== Dnaaf1, Dynein axonemal assembly factor 1 in Mus musculus ==

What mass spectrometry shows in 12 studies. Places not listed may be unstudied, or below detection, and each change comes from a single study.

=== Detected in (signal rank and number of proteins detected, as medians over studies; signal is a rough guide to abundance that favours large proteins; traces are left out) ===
epididymal white adipose tissue; rank 220 of 6700 (2 studies, 120 to 330)
round spermatids; rank 400 of 6100 (2 studies, 350 to 460)
testis; rank 690 of 5500 (6 studies, 560 to 6900)
brown adipose tissue; rank 1800 of 5300 (2 studies, 470 to 3000)

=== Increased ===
zygotene vs leptotene spermatocytes, in sorted male germ cells from mouse testis: 3.5× (n=3)

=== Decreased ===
cold (5 °C) vs thermoneutral (30 °C), 3 weeks, in subcutaneous white adipose tissue of male C57BL/6J mice: 1.5× (n=5)
human aromatase overexpression (AROM+) vs wild type, in testis of 11-month-old male mice: 2.1× (n=3)
NHWD870 (4 mg/kg, 3 weeks) vs untreated, in testis of six-week-old male C57 mice: 1.6× (n=3)